# Mus musculus Gdpgp1 – GDP-D-glucose phosphorylase 1

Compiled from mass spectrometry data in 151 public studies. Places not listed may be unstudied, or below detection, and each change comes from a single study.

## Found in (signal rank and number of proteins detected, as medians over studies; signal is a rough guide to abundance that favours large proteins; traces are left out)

- midbrain — rank 2000 of 5100 (1 study)
- Paneth cells (Mus musculus with Salmonella enterica) — rank 2000 of 4600 (1 study)
- nucleus pulposus — rank 1900 of 4300 (1 study)
- Paneth cells — rank 2100 of 4600 (1 study)
- retina — rank 2600 of 6700 (4 studies, 1200 to 2800)
- pancreas — rank 3100 of 7400 (2 studies, 2800 to 3400)
- hypothalamus — rank 3100 of 7100 (3 studies, 2100 to 4800)
- nucleus accumbens — rank 2700 of 5400 (1 study)
- marginal zone B cells — rank 2600 of 4900 (1 study)
- splenic marginal zone B cells — rank 2600 of 4900 (1 study)
- cortex — rank 2800 of 5400 (2 studies, 2600 to 2900)
- proximal colon — rank 3000 of 5900 (1 study)
- sublingual gland — rank 2400 of 3900 (1 study)
- brain — rank 3000 of 6000 (22 studies, middle half 2400 to 4200)
- embryonic stem cells — rank 3300 of 7200 (5 studies, 3200 to 3900)
- naive CD4+ T cells — rank 2400 of 3800 (1 study)
- testis — rank 3500 of 7800 (4 studies, 3100 to 6100)
- hippocampus — rank 3100 of 5900 (14 studies, middle half 2900 to 3900)
- CGR8 cells — rank 3100 of 6000 (1 study)
- pancreatic islets — rank 3400 of 7200 (4 studies, 2500 to 3900)
- prefrontal cortex — rank 3200 of 6200 (3 studies, 2700 to 4400)
- thalamus — rank 3800 of 8800 (1 study)
- small intestine — rank 3400 of 6900 (1 study)
- submandibular gland — rank 2600 of 3900 (1 study)
- brown adipose tissue — rank 2800 of 4700 (1 study)
- γδT17 cells — rank 3300 of 6100 (1 study)
- B cells — rank 3500 of 6800 (2 studies, 2800 to 4200)
- distal colon — rank 3300 of 6000 (1 study)
- spleen B cells — rank 3300 of 5900 (2 studies, 2800 to 3800)
- cerebellum — rank 3600 of 7000 (2 studies, 3500 to 3700)
- lung — rank 3900 of 7900 (5 studies, 2700 to 4100)
- posterior presomitic mesoderm — rank 3800 of 7400 (1 study)
- striatum — rank 3300 of 5400 (6 studies, 1900 to 5400)
- colon — rank 4400 of 9400 (2 studies, 4000 to 4700)
- late 2-cell embryo — rank 3300 of 5200 (2 studies)
- sciatic nerve — rank 3900 of 7200 (3 studies, 3400 to 5000)
- liver — rank 3900 of 7300 (15 studies, middle half 3500 to 4600)
- cortical neurons — rank 4400 of 8600 (1 study)
- colon epithelial cells — rank 4200 of 7700 (1 study)
- iKras PDAC cells — rank 3400 of 5100 (1 study)
- spleen — rank 4400 of 8500 (4 studies, 3300 to 5100)
- ileum — rank 3700 of 6100 (1 study)
- stomach — rank 4400 of 7700 (1 study)
- CD4+ T cells — rank 4400 of 7400 (3 studies, 3800 to 5000)
- CD8 T cells — rank 4200 of 6900 (5 studies, 2500 to 4600)
- neuroblastoma tumor — rank 4700 of 8200 (2 studies, 3400 to 6000)
- cultured microglia — rank 4500 of 7000 (1 study)
- BV-2 cells — rank 4800 of 8100 (1 study)
- microglia — rank 4500 of 7000 (1 study)
- hepatoma cells — rank 5000 of 8600 (1 study)
- cerebral cortex — rank 4600 of 7000 (5 studies, 2600 to 5300)
- activated B cells — rank 4800 of 7800 (2 studies, 4400 to 5200)
- T cells — rank 4800 of 7400 (1 study)
- splenic red pulp macrophages — rank 4400 of 6400 (1 study)
- somites — rank 4800 of 7500 (1 study)
- anterior presomitic mesoderm — rank 4800 of 7500 (1 study)
- kidney — rank 5000 of 7700 (4 studies, 4200 to 6200)
- Th2 cells — rank 4800 of 7200 (2 studies, 4700 to 4900)
- spermatogonia — rank 5100 of 7300 (1 study)
- dorsal root ganglion — rank 5600 of 8800 (2 studies, 5300 to 6000)
- Hepa 1-6 cells — rank 5300 of 7800 (1 study)
- primary neurons — rank 5800 of 9200 (1 study)
- kidney glomerulus — rank 5700 of 8800 (1 study)
- glomeruli — rank 6200 of 9700 (1 study)

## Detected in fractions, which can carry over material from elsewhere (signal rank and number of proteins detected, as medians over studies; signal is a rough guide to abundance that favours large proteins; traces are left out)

- hippocampus, cytosol — rank 1500 of 7800 (1 study)
- cerebral cortex, cytosol — rank 1700 of 8200 (1 study)

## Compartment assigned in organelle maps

- cytoplasm — liver

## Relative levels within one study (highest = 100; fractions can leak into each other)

- dorsal spinal cord 100, sciatic nerve 82, dorsal root ganglion 38, paw skin 23
- fractions of neural stem cells: cytosol 100, whole 48

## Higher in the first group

- MYCi361 vs untreated, both activated [primary B cells from mouse lymph nodes]: 2-fold (n=3)
- leukemia with heterozygous mutant IL7R vs control pro/pre-B cells [sorted CD45-intermediate B220-intermediate IgM-negative pro- and pre-B cell precursors from bone marrow of mice]: 1.9-fold (n=3)
- 4 weeks vs 1 week of age [brain of C57BL/6J mice]: 1.8-fold (n=9)
- FOXK1 overexpression vs empty vector, both activated with CD3/CD28 for 48 h [primary CD4+ T cells from mice transduced with a Foxk1 vector vs primary CD4+ T cells from mice transduced with an empty vector]: 1.6-fold (n=4)
- medium from Atg7 knockout adipocytes vs medium from wild type adipocytes, both on high-fat diet [medium conditioned for 24 h by gonadal white adipose tissue adipocytes from high-fat-diet-fed mice]: 1.8-fold (n=4)
- hepatocyte-specific Atg7 knockout vs control [cytoplasmic fraction of livers from 3-month-old C57BL/6 mice]: 1.7-fold
- E15.5 vs E14 [neocortex lysate of CD-1 mice]: 1.9-fold (n=3)
- 4 weeks vs 1 week of age [spleen of C57BL/6J mice]: 1.7-fold (n=10)
- young plasma sEV injection vs PBS injection [testis of 21-month-old male C57BL/6J mice]: 1.6-fold (n=4)

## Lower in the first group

- LPS + IL-4 stimulation vs naive [primary B cells from mouse lymph nodes, activated in culture]: 2.4-fold (n=3)
- activated vs naive [primary B cells from mouse lymph nodes]: 5.3-fold (n=3)
- LPS and IL-4 (24 h) vs naive [CD19+ B cells sorted from lymph nodes of adult C57BL/6 mice]: 1.8-fold (n=3)
- anti-CD40 (40 h) vs naive [B cells purified from lymph nodes of adult C57BL/6 mice]: 2.2-fold (n=3)
- anti-CD40 + IL-4 (40 h) vs naive [B cells purified from lymph nodes of adult C57BL/6 mice]: 4.5-fold (n=3)
- anti-IgM (40 h) vs naive [B cells purified from lymph nodes of adult C57BL/6 mice]: 8-fold (n=3)
- anti-IgM + anti-CD40 (40 h) vs naive [B cells purified from lymph nodes of adult C57BL/6 mice]: 17-fold (n=3); this study has 2 more such comparisons
- CD3/CD28 stimulation for 48 h vs not stimulated, Foxk1 knockout [CD8+ T cells from wild-type mice]: 2.2-fold (n=4)
- 48 h of epiblast-like cell induction vs untreated [mouse embryonic stem cells (E14TG2a) differentiated towards epiblast-like cells]: 1.8-fold (n=4)
- 72 h of epiblast-like cell induction vs untreated [mouse embryonic stem cells (E14TG2a) differentiated towards epiblast-like cells]: 2.6-fold (n=4)
- serum/LIF steady state vs 2iL ground state [mouse E14Tg2a embryonic stem cells]: 1.6-fold (n=3)
- wild-type Citrobacter rodentium infection vs uninfected [intestinal epithelial cells isolated from the colon of mice]: 1.5-fold (n=2)
- postnatal day 15 vs day 10 [oocytes isolated from mouse ovaries]: 3.4-fold (n=6)

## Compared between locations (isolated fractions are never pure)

- isolated brain endothelial cells vs full brain tissue [Mus musculus]: 6-fold lower (n=4)
- dorsal spinal cord vs dorsal root ganglia [Mus musculus]: 2.6-fold higher (n=6)
- kidney vs brain [Mus musculus]: 1.6-fold lower (n=2)
- liver vs brain [Mus musculus]: 1.5-fold lower (n=2)
- nucleus vs cytosol [mouse neural stem cells]: quantified only in cytosol (n=4)

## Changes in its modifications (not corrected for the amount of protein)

- S47 phosphorylation (Q3TLS3): MEK inhibitor vs DMSO [mouse Ba/F3 pro-B cells expressing JAK2 V617F]: quantified only in MEK inhibitor (n=4)